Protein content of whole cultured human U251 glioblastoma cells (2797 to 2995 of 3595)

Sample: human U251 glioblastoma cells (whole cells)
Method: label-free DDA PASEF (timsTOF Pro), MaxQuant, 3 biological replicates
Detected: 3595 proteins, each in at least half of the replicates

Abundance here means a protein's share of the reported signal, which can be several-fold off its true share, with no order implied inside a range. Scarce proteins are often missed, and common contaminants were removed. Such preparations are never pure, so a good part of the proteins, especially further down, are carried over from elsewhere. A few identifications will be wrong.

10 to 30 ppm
AARS2 – Alanine--tRNA ligase, mitochondrial	annotated in: mitochondrion
AASS – Alpha-aminoadipic semialdehyde synthase, mitochondrial	annotated in: mitochondrion
AATF – Protein AATF	annotated in: nucleus and nucleolus
ACAD8 – Isobutyryl-CoA dehydrogenase, mitochondrial	annotated in: mitochondrion
ACYP1 – Acylphosphatase-1
AFAP1 – Actin filament-associated protein 1	annotated in: cytoplasm and cytoskeleton
AHCYL2 – Adenosylhomocysteinase 3	annotated in: cytoplasm and microsome
AK6 – Adenylate kinase isoenzyme 6	annotated in: cytoplasm and nucleus
ALG2 – Alpha-1,3/1,6-mannosyltransferase ALG2	annotated in: endoplasmic reticulum
ALKBH5 – RNA demethylase ALKBH5	annotated in: nucleus
ATG4B – Cysteine protease ATG4B	annotated in: cytoplasm and cytosol
ATP6AP2 – Renin receptor	annotated in: endoplasmic reticulum and lysosome
ATP6V1D – V-type proton ATPase subunit D	annotated in: membrane and cytoplasmic vesicle
ATP6V1F – V-type proton ATPase subunit F	annotated in: cytoplasmic vesicle and secretory vesicle
BAD – Bcl2-associated agonist of cell death	annotated in: mitochondrion and cytoplasm
BASP1 – Brain acid soluble protein 1	annotated in: cell membrane and cell projection
BCAT2 – Branched-chain-amino-acid aminotransferase, mitochondrial	annotated in: mitochondrion
BCL2L1 – Bcl-2-like protein 1	annotated in: mitochondrion and cytoplasmic vesicle
BCL2L13 – Bcl-2-like protein 13	annotated in: mitochondrion and nucleus
BICD1 – Protein bicaudal D homolog 1	annotated in: Golgi
BLOC1S1 – Biogenesis of lysosome-related organelles complex 1 subunit 1	annotated in: mitochondrion and cytoplasm
BSDC1 – BSD domain-containing protein 1
CASP7 – Caspase-7	annotated in: cytoplasm and cytosol
CAVIN2 – Caveolae-associated protein 2	annotated in: cytoplasm and cytosol
CCDC22 – Coiled-coil domain-containing protein 22	annotated in: endosome and cytoplasm
CCNK – Cyclin-K	annotated in: nucleus
CDC34 – Ubiquitin-conjugating enzyme E2 R1	annotated in: cytoplasm and nucleus
CDC42BPB – Serine/threonine-protein kinase MRCK beta	annotated in: cytoplasm and cell membrane
CDK6 – Cyclin-dependent kinase 6	annotated in: cytoplasm and nucleus
CDS2 – Phosphatidate cytidylyltransferase 2	annotated in: endoplasmic reticulum
CEP43 – Centrosomal protein 43	annotated in: cytoplasm and cytoskeleton
CERT1 – Ceramide transfer protein	annotated in: cytoplasm and Golgi
CETN2 – Centrin-2	annotated in: cytoplasm and cytoskeleton
CHAMP1 – Chromosome alignment-maintaining phosphoprotein 1	annotated in: nucleus and chromosome
CHM – Rab proteins geranylgeranyltransferase component A 1	annotated in: cytoplasm and cytosol
CLASP2 – CLIP-associating protein 2	annotated in: cytoplasm and cytoskeleton
COL5A1 – Collagen alpha-1(V) chain	annotated in: secreted and extracellular space
COMMD3 – COMM domain-containing protein 3	annotated in: cytoplasm and nucleus
COMMD9 – COMM domain-containing protein 9	annotated in: nucleus and cytoplasmic vesicle
COPS7B – COP9 signalosome complex subunit 7b	annotated in: cytoplasm and nucleus
CREB1 – Cyclic AMP-responsive element-binding protein 1	annotated in: nucleus
CSF1 – Macrophage colony-stimulating factor 1	annotated in: cell membrane and secreted
CUL5 – Cullin-5	annotated in: nucleus
CWC15 – Spliceosome-associated protein CWC15 homolog	annotated in: nucleus
CYP51A1 – Lanosterol 14-alpha demethylase	annotated in: endoplasmic reticulum and microsome membrane
DDX56 – Probable ATP-dependent RNA helicase DDX56	annotated in: nucleus and nucleolus
DEGS1 – Sphingolipid delta(4)-desaturase DES1	annotated in: mitochondrion and endoplasmic reticulum
DHODH – Dihydroorotate dehydrogenase (quinone), mitochondrial	annotated in: mitochondrion
DKK1 – Dickkopf-related protein 1	annotated in: secreted
DNAJB6 – DnaJ homolog subfamily B member 6	annotated in: cytoplasm and perinuclear region
DOCK1 – Dedicator of cytokinesis protein 1	annotated in: cytoplasm and membrane
EFL1 – Elongation factor-like GTPase 1
EMC3 – ER membrane protein complex subunit 3	annotated in: endoplasmic reticulum
EPHB2 – Ephrin type-B receptor 2	annotated in: cell membrane and cell projection
ERC1/ERC2 – ELKS/Rab6-interacting/CAST family member 1	annotated in: cytoplasm and cytoskeleton
EXOC2 – Exocyst complex component 2	annotated in: midbody and midbody ring
F2R – Proteinase-activated receptor 1	annotated in: cell membrane
FADS2 – Acyl-CoA 6-desaturase	annotated in: endoplasmic reticulum
FASTKD2 – FAST kinase domain-containing protein 2, mitochondrial	annotated in: mitochondrion
FECH – Ferrochelatase, mitochondrial	annotated in: mitochondrion
FZD6 – Frizzled-6	annotated in: membrane and cell membrane
GAK – Cyclin-G-associated kinase	annotated in: cytoplasm and perinuclear region
GATAD2A – Transcriptional repressor p66-alpha	annotated in: nucleus and chromosome
GCC1 – GRIP and coiled-coil domain-containing protein 1	annotated in: cytoplasm and Golgi
GCLC – Glutamate--cysteine ligase catalytic subunit
GLYR1 – Cytokine-like nuclear factor N-PAC	annotated in: nucleus and chromosome
GMPR2 – GMP reductase 2
GNG2 – Guanine nucleotide-binding protein G(I)/G(S)/G(O) subunit gamma-2	annotated in: cell membrane
GOLGA7 – Golgin subfamily A member 7	annotated in: Golgi
HEATR3 – HEAT repeat-containing protein 3
HECTD3 – E3 ubiquitin-protein ligase HECTD3	annotated in: cytoplasm and perinuclear region
HERC4 – Probable E3 ubiquitin-protein ligase HERC4	annotated in: cytoplasm and cytosol
INPPL1 – Phosphatidylinositol 3,4,5-trisphosphate 5-phosphatase 2	annotated in: cytoplasm and cytosol
IPO4 – Importin-4	annotated in: cytoplasm and nucleus
JAK1 – Tyrosine-protein kinase JAK1	annotated in: endomembrane system
JUN – Transcription factor Jun	annotated in: nucleus
KANK1 – KN motif and ankyrin repeat domain-containing protein 1	annotated in: cytoplasm and cell cortex
KIF15 – Kinesin-like protein KIF15	annotated in: cytoplasm and cytoskeleton
LAMB2 – Laminin subunit beta-2	annotated in: secreted and extracellular space
LARP6 – La-related protein 6	annotated in: cytoplasm and nucleus
LIG3 – DNA ligase 3	annotated in: mitochondrion and nucleus
LLGL1 – Lethal(2) giant larvae protein homolog 1	annotated in: early endosome membrane and Golgi
LPCAT2 – Lysophosphatidylcholine acyltransferase 2	annotated in: endoplasmic reticulum and Golgi
LRBA – Lipopolysaccharide-responsive and beige-like anchor protein	annotated in: cell membrane and endoplasmic reticulum
LRP10 – Low-density lipoprotein receptor-related protein 10	annotated in: membrane and coated pit
LRRC40 – Leucine-rich repeat-containing protein 40
LSM1 – U6 snRNA-associated Sm-like protein LSm1	annotated in: cytoplasm and p-body
LSM14B – Protein LSM14 homolog B	annotated in: cytoplasm and cytoplasmic ribonucleoprotein granule
MAD2L1 – Mitotic spindle assembly checkpoint protein MAD2A	annotated in: nucleus and chromosome
MAGED1 – Melanoma-associated antigen D1	annotated in: cytoplasm and cell membrane
MAN2B1 – Lysosomal alpha-mannosidase	annotated in: lysosome
MAP3K7 – Mitogen-activated protein kinase kinase kinase 7	annotated in: cytoplasm and cell membrane
MAPK3 – Mitogen-activated protein kinase 3	annotated in: cytoplasm and nucleus
MCMBP – Mini-chromosome maintenance complex-binding protein	annotated in: nucleus
MECP2 – Methyl-CpG-binding protein 2	annotated in: nucleus
MGME1 – Mitochondrial genome maintenance exonuclease 1	annotated in: mitochondrion
MGST3 – Glutathione S-transferase 3, mitochondrial	annotated in: mitochondrion
MRPL16 – Large ribosomal subunit protein uL16m	annotated in: mitochondrion
MRPL27 – Large ribosomal subunit protein bL27m	annotated in: mitochondrion
MRPL28 – Large ribosomal subunit protein bL28m	annotated in: mitochondrion
MRPL47 – Large ribosomal subunit protein uL29m	annotated in: mitochondrion
MRPS14 – Small ribosomal subunit protein uS14m	annotated in: mitochondrion
MRPS26 – Small ribosomal subunit protein mS26	annotated in: mitochondrion
MTCL2 – Microtubule cross-linking factor 2	annotated in: cytoplasm and cytoskeleton
NADK2 – NAD kinase 2, mitochondrial	annotated in: mitochondrion
NBAS – NBAS subunit of NRZ tethering complex	annotated in: cytoplasm and endoplasmic reticulum
NDC80 – Kinetochore protein NDC80 homolog	annotated in: nucleus and chromosome
NDUFAF1 – Complex I intermediate-associated protein 30, mitochondrial	annotated in: mitochondrion
NDUFAF4 – NADH dehydrogenase [ubiquinone] 1 alpha subcomplex assembly factor 4	annotated in: mitochondrion and membrane
NELFE – Negative elongation factor E	annotated in: nucleus and chromosome
NFIX – Nuclear factor 1 X-type	annotated in: nucleus
NOL11 – Nucleolar protein 11	annotated in: nucleus and nucleolus
NOP16 – Nucleolar protein 16	annotated in: nucleus and nucleolus
NT5C3A – Cytosolic 5'-nucleotidase 3A	annotated in: cytoplasm and endoplasmic reticulum
NUF2 – Kinetochore protein Nuf2	annotated in: nucleus and chromosome
OSGEP – tRNA N6-adenosine threonylcarbamoyltransferase	annotated in: cytoplasm and nucleus
OTUD6B – Deubiquitinase OTUD6B
PAK1 – Serine/threonine-protein kinase PAK 1	annotated in: cytoplasm and cell junction
PAPSS2 – Bifunctional 3'-phosphoadenosine 5'-phosphosulfate synthase 2
PCDH20 – Protocadherin-20	annotated in: cell membrane
PHAX – Phosphorylated adapter RNA export protein	annotated in: nucleus and nucleoplasm
PIGG – GPI ethanolamine phosphate transferase 2, catalytic subunit	annotated in: endoplasmic reticulum
PIK3R1 – Phosphatidylinositol 3-kinase regulatory subunit alpha
PIP4P2 – Type 2 phosphatidylinositol 4,5-bisphosphate 4-phosphatase	annotated in: late endosome membrane and lysosome
PLAU – Urokinase-type plasminogen activator	annotated in: secreted
PLCD3 – 1-phosphatidylinositol 4,5-bisphosphate phosphodiesterase delta-3	annotated in: membrane and cytoplasm
PLEKHB2 – Pleckstrin homology domain-containing family B member 2	annotated in: recycling endosome membrane
POLR2E – DNA-directed RNA polymerases I, II, and III subunit RPABC1	annotated in: nucleus and nucleolus
PPP4R2 – Serine/threonine-protein phosphatase 4 regulatory subunit 2	annotated in: cytoplasm and cytoskeleton
PPP4R3B – Serine/threonine-protein phosphatase 4 regulatory subunit 3B	annotated in: cytoplasm and cytoskeleton
PSEN1 – Presenilin-1	annotated in: endoplasmic reticulum and Golgi
PSMG2 – Proteasome assembly chaperone 2	annotated in: nucleus
PTPRS – Receptor-type tyrosine-protein phosphatase S	annotated in: cell membrane and cell projection
PTS – 6-pyruvoyl tetrahydrobiopterin synthase
QTRT1 – Queuine tRNA-ribosyltransferase catalytic subunit 1	annotated in: cytoplasm and mitochondrion
RAB11FIP5 – Rab11 family-interacting protein 5	annotated in: cytoplasm and recycling endosome membrane
RASAL2 – Ras GTPase-activating protein nGAP
RB1CC1 – RB1-inducible coiled-coil protein 1	annotated in: nucleus and cytoplasm
RETREG3 – Reticulophagy regulator 3	annotated in: endoplasmic reticulum
RFC5 – Replication factor C subunit 5	annotated in: nucleus
RNF14 – E3 ubiquitin-protein ligase RNF14	annotated in: cytoplasm and nucleus
RNMT – mRNA cap guanine-N(7) methyltransferase	annotated in: nucleus
RP2 – Protein XRP2	annotated in: cell membrane and cell projection
RSL24D1 – Probable ribosome biogenesis protein RLP24	annotated in: nucleus and nucleolus
SARS2 – Serine--tRNA ligase, mitochondrial	annotated in: mitochondrion
SEC24D – Protein transport protein Sec24D	annotated in: cytoplasmic vesicle and copii-coated vesicle membrane
SERINC5 – Serine incorporator 5	annotated in: cell membrane and cytoplasm
SETD7 – Histone-lysine N-methyltransferase SETD7	annotated in: nucleus and chromosome
SF3B4 – Splicing factor 3B subunit 4	annotated in: nucleus
SFT2D2 – Vesicle transport protein SFT2B	annotated in: membrane
SGPL1 – Sphingosine-1-phosphate lyase 1	annotated in: endoplasmic reticulum
SLC16A2 – Monocarboxylate transporter 8	annotated in: cell membrane and apical cell membrane
SLC1A4 – Neutral amino acid transporter A	annotated in: membrane and melanosome
SLC29A1 – Equilibrative nucleoside transporter 1	annotated in: basolateral cell membrane and apical cell membrane
SMARCA4 – SWI/SNF-related matrix-associated actin-dependent regulator of chromatin subfamily A member 4	annotated in: nucleus
SMARCD2/SMARCD3 – SWI/SNF-related matrix-associated actin-dependent regulator of chromatin subfamily D member 2	annotated in: nucleus
SNX27 – Sorting nexin-27	annotated in: early endosome membrane and cytoplasm
SOAT1 – Sterol O-acyltransferase 1	annotated in: endoplasmic reticulum
SRP19 – Signal recognition particle 19 kDa protein	annotated in: cytoplasm and nucleus
STXBP1 – Syntaxin-binding protein 1	annotated in: cytoplasm and cytosol
SURF6 – Surfeit locus protein 6	annotated in: nucleus and nucleoplasm
TCF25 – Ribosome quality control complex subunit TCF25	annotated in: nucleus and cytoplasm
TEX264 – Testis-expressed protein 264	annotated in: endoplasmic reticulum and cytoplasmic vesicle
THOC3 – THO complex subunit 3	annotated in: nucleus
THOC6 – THO complex subunit 6	annotated in: nucleus
TIA1 – Cytotoxic granule associated RNA binding protein TIA1	annotated in: nucleus and cytoplasm
TIMM10B – Mitochondrial import inner membrane translocase subunit Tim10 B	annotated in: mitochondrion
TMED1 – Transmembrane emp24 domain-containing protein 1	annotated in: cell membrane and endoplasmic reticulum
TMED2 – Transmembrane emp24 domain-containing protein 2	annotated in: cytoplasmic vesicle membrane and cytoplasmic vesicle
TMEM179B – Transmembrane protein 179B	annotated in: membrane
TMEM192 – Transmembrane protein 192	annotated in: lysosome and late endosome
TMEM205 – Transmembrane protein 205	annotated in: membrane
TMX4 – Thioredoxin-related transmembrane protein 4	annotated in: nucleus and endoplasmic reticulum
TOM1L1 – TOM1-like protein 1	annotated in: Golgi and endosome membrane
TRIP12 – E3 ubiquitin-protein ligase TRIP12	annotated in: nucleus and nucleoplasm
TRIP4 – Activating signal cointegrator 1	annotated in: nucleus and cytoplasm
TUBB8 – Tubulin beta-8 chain	annotated in: cytoplasm and cytoskeleton
UBE2E3/UBE2E2/UBE2E1 – Ubiquitin-conjugating enzyme E2 E3	annotated in: nucleus and cytoplasm
UBE2Q1 – Ubiquitin-conjugating enzyme E2 Q1	annotated in: nucleus and cell projection
UBE3A – Ubiquitin-protein ligase E3A	annotated in: cytoplasm and nucleus
UBE4A – Ubiquitin conjugation factor E4 A	annotated in: cytoplasm
UBFD1 – Ubiquitin domain-containing protein UBFD1
UBL5 – Ubiquitin-like protein 5	annotated in: cytoplasm and nucleus
USP8 – Ubiquitin carboxyl-terminal hydrolase 8	annotated in: cytoplasm and nucleus
UTP14A – U3 small nucleolar RNA-associated protein 14 homolog A	annotated in: nucleus and nucleolus
VPS18 – Vacuolar protein sorting-associated protein 18 homolog	annotated in: late endosome membrane and lysosome
VPS28 – Vacuolar protein sorting-associated protein 28 homolog	annotated in: cell membrane and late endosome membrane
VPS4B – Vacuolar protein sorting-associated protein 4B	annotated in: late endosome membrane
VPS53 – Vacuolar protein sorting-associated protein 53 homolog	annotated in: Golgi and endosome membrane
VTI1B – Vesicle transport through interaction with t-SNAREs homolog 1B	annotated in: early endosome membrane and late endosome membrane
WASHC5 – WASH complex subunit 5	annotated in: cytoplasm and cytosol
WDR11 – WD repeat-containing protein 11	annotated in: cytoplasm and cytoskeleton
WDR43 – WD repeat-containing protein 43	annotated in: nucleus and nucleolus
WDR74 – WD repeat-containing protein 74	annotated in: nucleus and nucleolus
WDR75 – WD repeat-containing protein 75	annotated in: nucleus and nucleolus
WDR91 – WD repeat-containing protein 91	annotated in: early endosome membrane and late endosome membrane
XPOT – Exportin-T	annotated in: nucleus and cytoplasm
ZCCHC8 – Zinc finger CCHC domain-containing protein 8	annotated in: nucleus and nucleoplasm
ZZEF1 – Zinc finger ZZ-type and EF-hand domain-containing protein 1